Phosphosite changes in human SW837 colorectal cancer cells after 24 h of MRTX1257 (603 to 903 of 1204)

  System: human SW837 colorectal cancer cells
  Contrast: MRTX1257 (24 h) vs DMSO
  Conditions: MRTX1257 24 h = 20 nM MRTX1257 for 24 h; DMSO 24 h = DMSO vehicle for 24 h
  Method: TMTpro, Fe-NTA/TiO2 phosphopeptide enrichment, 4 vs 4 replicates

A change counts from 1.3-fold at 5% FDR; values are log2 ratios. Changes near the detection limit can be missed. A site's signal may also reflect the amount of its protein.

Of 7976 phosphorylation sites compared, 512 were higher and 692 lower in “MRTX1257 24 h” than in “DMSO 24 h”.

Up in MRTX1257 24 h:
  CDK13 S411 – Cyclin-dependent kinase 13 [Q14004]  +0.5, 4/4 agree
  TP53BP1 S831 – TP53-binding protein 1 [Q12888]  +0.5, 4/4 agree
  OPLAH T151 – 5-oxoprolinase [O14841]  +0.5, 4/4 agree
  DDB2 S26 – DNA damage-binding protein 2 [Q92466]  +0.5, 4/4 agree
  MACROH2A1 S170 – Core histone macro-H2A.1 [O75367]  +0.5, 4/4 agree
  EPS8 S661 – Epidermal growth factor receptor kinase substrate 8 [Q12929]  +0.5, 4/4 agree
  ATXN2 S478 – Ataxin-2 [Q99700]  +0.5, 4/4 agree
  PCM1 S121 – Pericentriolar material 1 protein [Q15154]  +0.5, 4/4 agree
  MYO18A S2041 – Unconventional myosin-XVIIIa [Q92614]  +0.5, 4/4 agree
  ZNF446 S137 – Zinc finger protein 446 [Q9NWS9]  +0.5, 4/4 agree
  AHNAK2 S294 – Protein AHNAK2 [Q8IVF2]  +0.5, 4/4 agree
  TMEM40 S137 – Transmembrane protein 40 [Q8WWA1]  +0.5, 4/4 agree
  RANBP3 S211 – Ran-binding protein 3 [Q9H6Z4]  +0.5, 4/4 agree
  ZNF608 S1430 – Zinc finger protein 608 [Q9ULD9]  +0.5, 4/4 agree
  TMCC3 S46 – Transmembrane and coiled-coil domain protein 3 [Q9ULS5]  +0.5, 4/4 agree
  SRRM2 S1072 – Serine/arginine repetitive matrix protein 2 [Q9UQ35]  +0.5, 4/4 agree
  BCLAF1 S222 – Bcl-2-associated transcription factor 1 [Q9NYF8]  +0.5, 4/4 agree
  AHNAK S5397 – Neuroblast differentiation-associated protein AHNAK [Q09666]  +0.5, 4/4 agree
  GMPR2 S28 – GMP reductase 2 [Q9P2T1]  +0.5, 4/4 agree
  TCP11L1 S55 – T-complex protein 11-like protein 1 [Q9NUJ3]  +0.5, 4/4 agree
  THRAP3 S320 – Thyroid hormone receptor-associated protein 3 [Q9Y2W1]  +0.5, 4/4 agree
  PPP1R14D S141 – Protein phosphatase 1 regulatory subunit 14D [Q9NXH3]  +0.5, 4/4 agree
  RALGAPA1 S861 – Ral GTPase-activating protein subunit alpha-1 [Q6GYQ0]  +0.5, 4/4 agree
  TNKS1BP1 T875 – 182 kDa tankyrase-1-binding protein [Q9C0C2]  +0.5, 4/4 agree
  CEP43 S156 – Centrosomal protein 43 [O95684]  +0.5, 4/4 agree
  PCYT1A S329 – Choline-phosphate cytidylyltransferase A [P49585]  +0.5, 4/4 agree
  RNF223 T39 – RING finger protein 223 [E7ERA6]  +0.5, 4/4 agree
  PLEKHG3 S1028 – Pleckstrin homology domain-containing family G member 3 [A1L390]  +0.5, 4/4 agree
  SAFB S383 – Scaffold attachment factor B1 [Q15424]  +0.5, 4/4 agree
  CDKN1B S10 – Cyclin-dependent kinase inhibitor 1B [P46527]  +0.5, 4/4 agree
  KRI1 S628 – Protein KRI1 homolog [Q8N9T8]  +0.5, 4/4 agree
  SRRM2 S1824 – Serine/arginine repetitive matrix protein 2 [Q9UQ35]  +0.5, 4/4 agree
  PARN T589 – Poly(A)-specific ribonuclease PARN [O95453]  +0.5, 4/4 agree
  BUD13 S175 – BUD13 homolog [Q9BRD0]  +0.5, 4/4 agree
  TSC22D4 S123 – TSC22 domain family protein 4 [Q9Y3Q8]  +0.5, 4/4 agree
  PHF6 S204 – PHD finger protein 6 [Q8IWS0]  +0.5, 4/4 agree
  DEF6 S597 – Differentially expressed in FDCP 6 homolog [Q9H4E7]  +0.5, 4/4 agree
  SRCIN1 S1003 – SRC kinase signaling inhibitor 1 [Q9C0H9]  +0.5, 4/4 agree
  SRRM2 S1675 – Serine/arginine repetitive matrix protein 2 [Q9UQ35]  +0.5, 4/4 agree
  MORC2 S779 – ATPase MORC2 [Q9Y6X9]  +0.5, 4/4 agree
  BOP1 S127 – Ribosome biogenesis protein BOP1 [Q14137]  +0.5, 4/4 agree
  AHNAK2 S2666 – Protein AHNAK2 [Q8IVF2]  +0.5, 4/4 agree
  NUCKS1 S58 – Nuclear ubiquitous casein and cyclin-dependent kinase substrate 1 [Q9H1E3]  +0.5, 4/4 agree
  SYNPO S854 – Synaptopodin [Q8N3V7]  +0.5, 4/4 agree
  NR2C2 T352 – Nuclear receptor subfamily 2 group C member 2 [P49116]  +0.5, 4/4 agree
  PRKAR2A S99 – cAMP-dependent protein kinase type II-alpha regulatory subunit [P13861]  +0.5, 4/4 agree
  NUCKS1 S54 – Nuclear ubiquitous casein and cyclin-dependent kinase substrate 1 [Q9H1E3]  +0.5, 4/4 agree
  C6orf132 S558 – Uncharacterized protein C6orf132 [Q5T0Z8]  +0.5, 4/4 agree
  PLEKHG3 S640 – Pleckstrin homology domain-containing family G member 3 [A1L390]  +0.5, 4/4 agree
  TNKS1BP1 S429 – 182 kDa tankyrase-1-binding protein [Q9C0C2]  +0.5, 4/4 agree
  EIF4G1 T1211 – Eukaryotic translation initiation factor 4 gamma 1 [Q04637]  +0.5, 4/4 agree
  IRF2BP2 S457 – Interferon regulatory factor 2-binding protein 2 [Q7Z5L9]  +0.5, 4/4 agree
  SLC26A2 S12 – Sulfate transporter [P50443]  +0.5, 4/4 agree
  OSTF1 S213 – Osteoclast-stimulating factor 1 [Q92882]  +0.5, 4/4 agree
  TJP3 S164 – Tight junction protein ZO-3 [O95049]  +0.5, 4/4 agree
  CDK12 S301 – Cyclin-dependent kinase 12 [Q9NYV4]  +0.5, 4/4 agree
  ELF1 S187 – ETS-related transcription factor Elf-1 [P32519]  +0.5, 4/4 agree
  AHNAK2 T228 – Protein AHNAK2 [Q8IVF2]  +0.5, 4/4 agree
  ARHGEF17 S735 – Rho guanine nucleotide exchange factor 17 [Q96PE2]  +0.5, 4/4 agree
  BUD13 S235 – BUD13 homolog [Q9BRD0]  +0.5, 4/4 agree
  DDX23 S109 – Probable ATP-dependent RNA helicase DDX23 [Q9BUQ8]  +0.5, 4/4 agree
  SRRM1 T872 – Serine/arginine repetitive matrix protein 1 [Q8IYB3]  +0.5, 4/4 agree
  PPP1R13L S280 – RelA-associated inhibitor [Q8WUF5]  +0.5, 4/4 agree
  FAM83B S845 – Protein FAM83B [Q5T0W9]  +0.5, 4/4 agree
  PDLIM2 S124 – PDZ and LIM domain protein 2 [Q96JY6]  +0.5, 4/4 agree
  LPIN2 T110 – Phosphatidate phosphatase LPIN2 [Q92539]  +0.5, 4/4 agree
  THRAP3 S326 – Thyroid hormone receptor-associated protein 3 [Q9Y2W1]  +0.5, 4/4 agree
  SIPA1L1 S211 – Signal-induced proliferation-associated 1-like protein 1 [O43166]  +0.5, 4/4 agree
  SRRM1 S713 – Serine/arginine repetitive matrix protein 1 [Q8IYB3]  +0.5, 4/4 agree
  PPL Y13 – Periplakin [O60437]  +0.5, 4/4 agree
  PTGES3 S151 – Prostaglandin E synthase 3 [Q15185]  +0.5, 4/4 agree
  PPIG T611 – Peptidyl-prolyl cis-trans isomerase G [Q13427]  +0.5, 4/4 agree
  ADD3 S461 – Gamma-adducin [Q9UEY8]  +0.5, 4/4 agree
  DSP S2209 – Desmoplakin [P15924]  +0.5, 4/4 agree
  PRP4K S20 – Serine/threonine-protein kinase PRP4 homolog [Q13523]  +0.5, 4/4 agree
  PCF11 S511 – Pre-mRNA cleavage complex 2 protein Pcf11 [O94913]  +0.5, 4/4 agree
  BUD13 T159 – BUD13 homolog [Q9BRD0]  +0.5, 4/4 agree
  SRRM2 Y1820 – Serine/arginine repetitive matrix protein 2 [Q9UQ35]  +0.5, 4/4 agree
  PCYT1A T342 – Choline-phosphate cytidylyltransferase A [P49585]  +0.5, 4/4 agree
  SRRM2 S297 – Serine/arginine repetitive matrix protein 2 [Q9UQ35]  +0.5, 4/4 agree
  PPP1R13L S120 – RelA-associated inhibitor [Q8WUF5]  +0.5, 4/4 agree
  STXBP2 T216 – Syntaxin-binding protein 2 [Q15833]  +0.5, 4/4 agree
  BCL2L13 S370 – Bcl-2-like protein 13 [Q9BXK5]  +0.5, 4/4 agree
  SRRM2 S353 – Serine/arginine repetitive matrix protein 2 [Q9UQ35]  +0.5, 4/4 agree
  SP100 S362 – Nuclear autoantigen Sp-100 [P23497]  +0.5, 4/4 agree
  PHC3 S272 – Polyhomeotic-like protein 3 [Q8NDX5]  +0.5, 4/4 agree
  RALY S135 – RNA-binding protein Raly [Q9UKM9]  +0.5, 4/4 agree
  SET S7 – Protein SET [Q01105]  +0.5, 4/4 agree
  NCOA5 S6 – Nuclear receptor coactivator 5 [Q9HCD5]  +0.5, 4/4 agree
  DNAJB2 S313 – DnaJ homolog subfamily B member 2 [P25686]  +0.5, 4/4 agree
  GPA33 S313 – Cell surface A33 antigen [Q99795]  +0.5, 4/4 agree
  CTNND1 S349 – Catenin delta-1 [O60716]  +0.5, 4/4 agree
  INAVA T386 – Innate immunity activator protein [Q3KP66]  +0.4, 4/4 agree
  TRAF4 S426 – TNF receptor-associated factor 4 [Q9BUZ4]  +0.4, 4/4 agree
  IWS1 S54 – Protein IWS1 homolog [Q96ST2]  +0.4, 4/4 agree
  DENND4C S1296 – DENN domain-containing protein 4C [Q5VZ89]  +0.4, 4/4 agree
  CEP131 S89 – Centrosomal protein of 131 kDa [Q9UPN4]  +0.4, 4/4 agree
  TJP1 S927 – Tight junction protein 1 [Q07157]  +0.4, 4/4 agree
  PDLIM2 S134 – PDZ and LIM domain protein 2 [Q96JY6]  +0.4, 4/4 agree
  TP53BP1 T321 – TP53-binding protein 1 [Q12888]  +0.4, 4/4 agree
  ZC3H4 S1269 – Zinc finger CCCH domain-containing protein 4 [Q9UPT8]  +0.4, 4/4 agree
  ZCCHC8 T492 – Zinc finger CCHC domain-containing protein 8 [Q6NZY4]  +0.4, 4/4 agree
  NOC2L S673 – Nucleolar complex protein 2 homolog [Q9Y3T9]  +0.4, 4/4 agree
  PPP1R12C T425 – Protein phosphatase 1 regulatory subunit 12C [Q9BZL4]  +0.4, 4/4 agree
  JUP S665 – Junction plakoglobin [P14923]  +0.4, 4/4 agree
  AHNAK S5737 – Neuroblast differentiation-associated protein AHNAK [Q09666]  +0.4, 4/4 agree
  THRAP3 S535 – Thyroid hormone receptor-associated protein 3 [Q9Y2W1]  +0.4, 4/4 agree
  CTNND1 S346 – Catenin delta-1 [O60716]  +0.4, 4/4 agree
  CCDC120 S360 – Coiled-coil domain-containing protein 120 [Q96HB5]  +0.4, 4/4 agree
  ARHGAP23 S1393 – Rho GTPase-activating protein 23 [Q9P227]  +0.4, 4/4 agree
  BUD13 S354 – BUD13 homolog [Q9BRD0]  +0.4, 4/4 agree
  MCM6 T259 – DNA replication licensing factor MCM6 [Q14566]  +0.4, 4/4 agree
  ULK1 T660 – Serine/threonine-protein kinase ULK1 [O75385]  +0.4, 4/4 agree
  LIPE S855 – Hormone-sensitive lipase [Q05469]  +0.4, 4/4 agree
  RALGPS2 T361 – Ras-specific guanine nucleotide-releasing factor RalGPS2 [Q86X27]  +0.4, 4/4 agree
  SAFB2 T201 – Scaffold attachment factor B2 [Q14151]  +0.4, 4/4 agree
  GIT1 S596 – ARF GTPase-activating protein GIT1 [Q9Y2X7]  +0.4, 4/4 agree
  MAPT S516 – Microtubule-associated protein tau [P10636]  +0.4, 4/4 agree
  IRF2BPL S659 – Probable E3 ubiquitin-protein ligase IRF2BPL [Q9H1B7]  +0.4, 4/4 agree
  FKBP15 S1114 – FK506-binding protein 15 [Q5T1M5]  +0.4, 4/4 agree
  HNRNPUL2 T165 – Heterogeneous nuclear ribonucleoprotein U-like protein 2 [Q1KMD3]  +0.4, 4/4 agree
  SRRM2 S1693 – Serine/arginine repetitive matrix protein 2 [Q9UQ35]  +0.4, 4/4 agree
  NUCKS1 T202 – Nuclear ubiquitous casein and cyclin-dependent kinase substrate 1 [Q9H1E3]  +0.4, 4/4 agree
  CARMIL1 S1151 – F-actin-uncapping protein LRRC16A [Q5VZK9]  +0.4, 4/4 agree
  PPP1R7 S27 – Protein phosphatase 1 regulatory subunit 7 [Q15435]  +0.4, 4/4 agree
  ALDOA S46 – Fructose-bisphosphate aldolase A [P04075]  +0.4, 4/4 agree
  MAP3K3 S355 – Mitogen-activated protein kinase kinase kinase 3 [Q99759]  +0.4, 4/4 agree
  CDK12 S644 – Cyclin-dependent kinase 12 [Q9NYV4]  +0.4, 4/4 agree
  TNKS1BP1 S368 – 182 kDa tankyrase-1-binding protein [Q9C0C2]  +0.4, 4/4 agree
  LMO7 S1026 – LIM domain only protein 7 [Q8WWI1]  +0.4, 4/4 agree
  TMPO T160 – Lamina-associated polypeptide 2, isoform alpha [P42166]  +0.4, 4/4 agree
  DSP S2207 – Desmoplakin [P15924]  +0.4, 4/4 agree
  BCLAF1 T402 – Bcl-2-associated transcription factor 1 [Q9NYF8]  +0.4, 4/4 agree
  ERBB2 T1166 – Receptor tyrosine-protein kinase erbB-2 [P04626]  +0.4, 4/4 agree
  DIDO1 S809 – Death-inducer obliterator 1 [Q9BTC0]  +0.4, 4/4 agree
  PPP1R10 S545 – Serine/threonine-protein phosphatase 1 regulatory subunit 10 [Q96QC0]  +0.4, 4/4 agree
  ATL1 S10 – Atlastin-1 [Q8WXF7]  +0.4, 4/4 agree
  SLC67A1 S13 – Solute carrier family 67 member A1 [Q96BI1]  +0.4, 4/4 agree
  LARP4B S731 – La-related protein 4B [Q92615]  +0.4, 4/4 agree
  SRRM2 S1869 – Serine/arginine repetitive matrix protein 2 [Q9UQ35]  +0.4, 4/4 agree
  LARP7 S337 – La-related protein 7 [Q4G0J3]  +0.4, 4/4 agree
  ZNF185 S388 – Zinc finger protein 185 [O15231]  +0.4, 4/4 agree
  TLE1 T312 – Transducin-like enhancer protein 1 [Q04724]  +0.4, 4/4 agree
  BLOC1S3 S65 – Biogenesis of lysosome-related organelles complex 1 subunit 3 [Q6QNY0]  +0.4, 4/4 agree
  ARRB1 S412 – Beta-arrestin-1 [P49407]  +0.4, 4/4 agree
  AHNAK S5784 – Neuroblast differentiation-associated protein AHNAK [Q09666]  +0.4, 4/4 agree
  ATRX S875 – Transcriptional regulator ATRX [P46100]  +0.4, 4/4 agree
  LARP4B T732 – La-related protein 4B [Q92615]  +0.4, 4/4 agree
  SRSF1 S199 – Serine/arginine-rich splicing factor 1 [Q07955]  +0.4, 4/4 agree
  TMEM45B S272 – Transmembrane protein 45B [Q96B21]  +0.4, 4/4 agree

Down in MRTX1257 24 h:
  LMNB1 S23 – Lamin-B1 [P20700]  -0.6, 4/4 agree
  AFDN S1799 – Afadin [P55196]  -0.6, 4/4 agree
  TSSC4 S143 – U5 small nuclear ribonucleoprotein TSSC4 [Q9Y5U2]  -0.6, 4/4 agree
  NOP9 S7 – Nucleolar protein 9 [Q86U38]  -0.6, 4/4 agree
  RBL1 T369 – Retinoblastoma-like protein 1 [P28749]  -0.6, 4/4 agree
  TCOF1 S906 – Treacle protein [Q13428]  -0.6, 4/4 agree
  HEBP2 S181 – Heme-binding protein 2 [Q9Y5Z4]  -0.6, 4/4 agree
  USP24 T2565 – Ubiquitin carboxyl-terminal hydrolase 24 [Q9UPU5]  -0.6, 4/4 agree
  SLC4A7 S242 – Sodium bicarbonate cotransporter 3 [Q9Y6M7]  -0.6, 4/4 agree
  ZC3HC1 S410 – Zinc finger C3HC-type protein 1 [Q86WB0]  -0.6, 4/4 agree
  MARCKSL1 S22 – MARCKS-related protein [P49006]  -0.6, 4/4 agree
  CIC S1082 – Protein capicua homolog [Q96RK0]  -0.6, 4/4 agree
  INCENP S263 – Inner centromere protein [Q9NQS7]  -0.6, 4/4 agree
  APRT S30 – Adenine phosphoribosyltransferase [P07741]  -0.6, 4/4 agree
  RPS3A S263 – Small ribosomal subunit protein eS1 [P61247]  -0.6, 4/4 agree
  H1-4 T146 – Histone H1.4 [P10412]  -0.6, 4/4 agree
  ORC6 T195 – Origin recognition complex subunit 6 [Q9Y5N6]  -0.6, 4/4 agree
  PPP1R12A S509 – Protein phosphatase 1 regulatory subunit 12A [O14974]  -0.6, 4/4 agree
  MICAL3 S685 – [F-actin]-monooxygenase MICAL3 [Q7RTP6]  -0.6, 4/4 agree
  PDS5B S1259 – Sister chromatid cohesion protein PDS5 homolog B [Q9NTI5]  -0.6, 4/4 agree
  HMGCS1 S495 – Hydroxymethylglutaryl-CoA synthase, cytoplasmic [Q01581]  -0.6, 4/4 agree
  SLCO4A1 S40 – Solute carrier organic anion transporter family member 4A1 [Q96BD0]  -0.6, 4/4 agree
  PML T482 – Protein PML [P29590]  -0.6, 4/4 agree
  SRFBP1 S264 – Serum response factor-binding protein 1 [Q8NEF9]  -0.6, 4/4 agree
  RAD18 S471 – E3 ubiquitin-protein ligase RAD18 [Q9NS91]  -0.6, 4/4 agree
  NUP153 S529 – Nuclear pore complex protein Nup153 [P49790]  -0.6, 4/4 agree
  ZDHHC5 S409 – Palmitoyltransferase ZDHHC5 [Q9C0B5]  -0.6, 4/4 agree
  SLC4A7 S84 – Sodium bicarbonate cotransporter 3 [Q9Y6M7]  -0.6, 4/4 agree
  TSC22D4 S279 – TSC22 domain family protein 4 [Q9Y3Q8]  -0.6, 4/4 agree
  ABCF1 T21 – ATP-binding cassette sub-family F member 1 [Q8NE71]  -0.6, 4/4 agree
  TCP1 S551 – T-complex protein 1 subunit alpha [P17987]  -0.6, 4/4 agree
  BTLA S138 – B- and T-lymphocyte attenuator [Q7Z6A9]  -0.6, 4/4 agree
  ATAD2 S327 – ATPase family AAA domain-containing protein 2 [Q6PL18]  -0.6, 4/4 agree
  DMAP1 S454 – DNA methyltransferase 1-associated protein 1 [Q9NPF5]  -0.6, 4/4 agree
  WIZ S983 – Protein Wiz [O95785]  -0.6, 4/4 agree
  DDX5 S498 – Probable ATP-dependent RNA helicase DDX5 [P17844]  -0.6, 4/4 agree
  RPP30 S251 – Ribonuclease P protein subunit p30 [P78346]  -0.6, 4/4 agree
  KAT7 T88 – Histone acetyltransferase KAT7 [O95251]  -0.6, 4/4 agree
  DNMT1 S714 – DNA (cytosine-5)-methyltransferase 1 [P26358]  -0.6, 4/4 agree
  RPL4 S295 – Large ribosomal subunit protein uL4 [P36578]  -0.6, 4/4 agree
  SYNRG S473 – Synergin gamma [Q9UMZ2]  -0.6, 4/4 agree
  USP24 S2561 – Ubiquitin carboxyl-terminal hydrolase 24 [Q9UPU5]  -0.6, 4/4 agree
  CAP1 S36 – Adenylyl cyclase-associated protein 1 [Q01518]  -0.6, 4/4 agree
  SYAP1 S313 – Synapse-associated protein 1 [Q96A49]  -0.6, 4/4 agree
  CNOT3 S299 – CCR4-NOT transcription complex subunit 3 [O75175]  -0.6, 4/4 agree
  ERRFI1 S251 – ERBB receptor feedback inhibitor 1 [Q9UJM3]  -0.6, 4/4 agree
  KDM3B S289 – Lysine-specific demethylase 3B [Q7LBC6]  -0.6, 4/4 agree
  E2F1 S375 – Transcription factor E2F1 [Q01094]  -0.6, 4/4 agree
  SEMA4B S835 – Semaphorin-4B [Q9NPR2]  -0.6, 4/4 agree
  ZC3HC1 S24 – Zinc finger C3HC-type protein 1 [Q86WB0]  -0.6, 4/4 agree
  PSIP1 T141 – PC4 and SFRS1-interacting protein [O75475]  -0.6, 4/4 agree
  RANBP2 S2606 – E3 SUMO-protein ligase RanBP2 [P49792]  -0.5, 4/4 agree
  RAI14 S318 – Ankycorbin [Q9P0K7]  -0.5, 4/4 agree
  BCR S122 – Breakpoint cluster region protein [P11274]  -0.5, 4/4 agree
  HNRNPK S116 – Heterogeneous nuclear ribonucleoprotein K [P61978]  -0.5, 4/4 agree
  IRS1 S862 – Insulin receptor substrate 1 [P35568]  -0.5, 4/4 agree
  PRRC2A S1219 – Protein PRRC2A [P48634]  -0.5, 4/4 agree
  BUB1 S655 – Mitotic checkpoint serine/threonine-protein kinase BUB1 [O43683]  -0.5, 4/4 agree
  BCL7C S126 – B-cell CLL/lymphoma 7 protein family member C [Q8WUZ0]  -0.5, 4/4 agree
  ICE1 S533 – Little elongation complex subunit 1 [Q9Y2F5]  -0.5, 4/4 agree
  NOLC1 S508 – Nucleolar and coiled-body phosphoprotein 1 [Q14978]  -0.5, 4/4 agree
  DEK S51 – Protein DEK [P35659]  -0.5, 4/4 agree
  HMGCS1 S4 – Hydroxymethylglutaryl-CoA synthase, cytoplasmic [Q01581]  -0.5, 4/4 agree
  AKAP11 S448 – A-kinase anchor protein 11 [Q9UKA4]  -0.5, 4/4 agree
  FBXO38 S623 – F-box only protein 38 [Q6PIJ6]  -0.5, 4/4 agree
  DDX21 S121 – Nucleolar RNA helicase 2 [Q9NR30]  -0.5, 4/4 agree
  CCDC93 S305 – Coiled-coil domain-containing protein 93 [Q567U6]  -0.5, 4/4 agree
  ZNF507 S487 – Zinc finger protein 507 [Q8TCN5]  -0.5, 4/4 agree
  ZC3H8 S77 – Zinc finger CCCH domain-containing protein 8 [Q8N5P1]  -0.5, 4/4 agree
  PHLDA2 S42 – Pleckstrin homology-like domain family A member 2 [Q53GA4]  -0.5, 4/4 agree
  TP53BP1 T1648 – TP53-binding protein 1 [Q12888]  -0.5, 4/4 agree
  PPP4R3B S840 – Serine/threonine-protein phosphatase 4 regulatory subunit 3B [Q5MIZ7]  -0.5, 4/4 agree
  CAMSAP3 S334 – Calmodulin-regulated spectrin-associated protein 3 [Q9P1Y5]  -0.5, 4/4 agree
  TACC3 S402 – Transforming acidic coiled-coil-containing protein 3 [Q9Y6A5]  -0.5, 4/4 agree
  LARP4B S664 – La-related protein 4B [Q92615]  -0.5, 4/4 agree
  TPR S2155 – Nucleoprotein TPR [P12270]  -0.5, 4/4 agree
  ZC3HC1 T28 – Zinc finger C3HC-type protein 1 [Q86WB0]  -0.5, 4/4 agree
  MKI67 S127 – Proliferation marker protein Ki-67 [P46013]  -0.5, 4/4 agree
  ASF1B T179 – Histone chaperone ASF1B [Q9NVP2]  -0.5, 4/4 agree
  KMT2B T713 – Histone-lysine N-methyltransferase 2B [Q9UMN6]  -0.5, 4/4 agree
  CHEK1 S317 – Serine/threonine-protein kinase Chk1 [O14757]  -0.5, 4/4 agree
  CLCC1 S532 – Chloride channel CLIC-like protein 1 [Q96S66]  -0.5, 4/4 agree
  NSD2 S121 – Histone-lysine N-methyltransferase NSD2 [O96028]  -0.5, 4/4 agree
  H1-3 T147 – Histone H1.3 [P16402]  -0.5, 4/4 agree
  PTPN2 S304 – Tyrosine-protein phosphatase non-receptor type 2 [P17706]  -0.5, 4/4 agree
  EHBP1 S1035 – EH domain-binding protein 1 [Q8NDI1]  -0.5, 4/4 agree
  SEMA4B S830 – Semaphorin-4B [Q9NPR2]  -0.5, 4/4 agree
  CENPF T2997 – Centromere protein F [P49454]  -0.5, 4/4 agree
  RB1 S807 – Retinoblastoma-associated protein [P06400]  -0.5, 4/4 agree
  TRIM33 S1119 – E3 ubiquitin-protein ligase TRIM33 [Q9UPN9]  -0.5, 4/4 agree
  PPP2R3A S562 – Serine/threonine-protein phosphatase 2A regulatory subunit B'' subunit alpha [Q06190]  -0.5, 4/4 agree
  CHEK1 S280 – Serine/threonine-protein kinase Chk1 [O14757]  -0.5, 4/4 agree
  RIF1 S2144 – Telomere-associated protein RIF1 [Q5UIP0]  -0.5, 4/4 agree
  TET3 S801 – Methylcytosine dioxygenase TET3 [O43151]  -0.5, 4/4 agree
  MASTL S453 – Serine/threonine-protein kinase greatwall [Q96GX5]  -0.5, 4/4 agree
  SCRIB S1508 – Protein scribble homolog [Q14160]  -0.5, 4/4 agree
  FBXW11 S65 – F-box/WD repeat-containing protein 11 [Q9UKB1]  -0.5, 4/4 agree
  CTDSPL2 S28 – CTD small phosphatase-like protein 2 [Q05D32]  -0.5, 4/4 agree
  CAP1 S34 – Adenylyl cyclase-associated protein 1 [Q01518]  -0.5, 4/4 agree
  ATRX S598 – Transcriptional regulator ATRX [P46100]  -0.5, 4/4 agree
  EGFR T693 – Epidermal growth factor receptor [P00533]  -0.5, 4/4 agree
  FHOD1 S523 – FH1/FH2 domain-containing protein 1 [Q9Y613]  -0.5, 4/4 agree
  KMT2A T2525 – Histone-lysine N-methyltransferase 2A [Q03164]  -0.5, 4/4 agree
  CLDN11 S198 – Claudin-11 [O75508]  -0.5, 4/4 agree
  SRFBP1 S203 – Serum response factor-binding protein 1 [Q8NEF9]  -0.5, 4/4 agree
  NOB1 S201 – RNA-binding protein NOB1 [Q9ULX3]  -0.5, 4/4 agree
  TLN1 T418 – Talin-1 [Q9Y490]  -0.5, 4/4 agree
  MKI67 S584 – Proliferation marker protein Ki-67 [P46013]  -0.5, 4/4 agree
  TNIK S541 – TRAF2 and NCK-interacting protein kinase [Q9UKE5]  -0.5, 4/4 agree
  EIF4G1 S1194 – Eukaryotic translation initiation factor 4 gamma 1 [Q04637]  -0.5, 4/4 agree
  KNOP1 S387 – Lysine-rich nucleolar protein 1 [Q1ED39]  -0.5, 4/4 agree
  EIF4B S406 – Eukaryotic translation initiation factor 4B [P23588]  -0.5, 4/4 agree
  YTHDF2 S39 – YTH domain-containing family protein 2 [Q9Y5A9]  -0.5, 4/4 agree
  PPP1R12A T508 – Protein phosphatase 1 regulatory subunit 12A [O14974]  -0.5, 4/4 agree
  FAM83H S974 – Protein FAM83H [Q6ZRV2]  -0.5, 4/4 agree
  RECQL4 S27 – ATP-dependent DNA helicase Q4 [O94761]  -0.5, 4/4 agree
  TPR T1677 – Nucleoprotein TPR [P12270]  -0.5, 4/4 agree
  PAK1IP1 S320 – p21-activated protein kinase-interacting protein 1 [Q9NWT1]  -0.5, 4/4 agree
  CFAP97 S488 – Cilia- and flagella-associated protein 97 [Q9P2B7]  -0.5, 4/4 agree
  PSRC1 S150 – Proline/serine-rich coiled-coil protein 1 [Q6PGN9]  -0.5, 4/4 agree
  SETDB1 S1066 – Histone-lysine N-methyltransferase SETDB1 [Q15047]  -0.5, 4/4 agree
  SLBP S23 – Histone RNA hairpin-binding protein [Q14493]  -0.5, 4/4 agree
  USP33 S439 – Ubiquitin carboxyl-terminal hydrolase 33 [Q8TEY7]  -0.5, 4/4 agree
  EPB41L1 T475 – Band 4.1-like protein 1 [Q9H4G0]  -0.5, 4/4 agree
  CBX3 S93 – Chromobox protein homolog 3 [Q13185]  -0.5, 4/4 agree
  AFAP1 S711 – Actin filament-associated protein 1 [Q8N556]  -0.5, 4/4 agree
  EIF4B T420 – Eukaryotic translation initiation factor 4B [P23588]  -0.5, 4/4 agree
  NF1 S2599 – Neurofibromin [P21359]  -0.5, 4/4 agree
  AKAP10 S187 – A-kinase anchor protein 10, mitochondrial [O43572]  -0.5, 4/4 agree
  KPNA2 S62 – Importin subunit alpha-1 [P52292]  -0.5, 4/4 agree
  KMT2D S2274 – Histone-lysine N-methyltransferase 2D [O14686]  -0.5, 4/4 agree
  ARK2N S145 – Protein ARK2N [Q96B23]  -0.5, 4/4 agree
  SHROOM3 S1173 – Protein Shroom3 [Q8TF72]  -0.5, 4/4 agree
  CHAF1A S203 – Chromatin assembly factor 1 subunit A [Q13111]  -0.5, 4/4 agree
  ARHGAP12 S592 – Rho GTPase-activating protein 12 [Q8IWW6]  -0.5, 4/4 agree
  EXO1 S746 – Exonuclease 1 [Q9UQ84]  -0.5, 4/4 agree
  ATG2B S255 – Autophagy-related protein 2 homolog B [Q96BY7]  -0.5, 4/4 agree
  WIZ S996 – Protein Wiz [O95785]  -0.5, 4/4 agree
  XPO5 S416 – Exportin-5 [Q9HAV4]  -0.5, 4/4 agree
  HMGXB4 S497 – HMG domain-containing protein 4 [Q9UGU5]  -0.5, 4/4 agree
  RAPH1 S1012 – Ras-associated and pleckstrin homology domains-containing protein 1 [Q70E73]  -0.5, 4/4 agree
  MAP7D2 S304 – MAP7 domain-containing protein 2 [Q96T17]  -0.5, 4/4 agree
  FBRSL1 S937 – Fibrosin-1-like protein [Q9HCM7]  -0.5, 4/4 agree
  TCOF1 S582 – Treacle protein [Q13428]  -0.5, 4/4 agree
  MARCKS S101 – Myristoylated alanine-rich C-kinase substrate [P29966]  -0.5, 4/4 agree
  MTA1 S576 – Metastasis-associated protein MTA1 [Q13330]  -0.5, 4/4 agree
  C2orf49 T198 – Ashwin [Q9BVC5]  -0.5, 4/4 agree
  CHAMP1 S416 – Chromosome alignment-maintaining phosphoprotein 1 [Q96JM3]  -0.5, 4/4 agree
  MSL1 T386 – Male-specific lethal 1 homolog [Q68DK7]  -0.5, 4/4 agree
  PRRC2A T1347 – Protein PRRC2A [P48634]  -0.5, 4/4 agree
  FANCM S34 – Fanconi anemia group M protein [Q8IYD8]  -0.5, 4/4 agree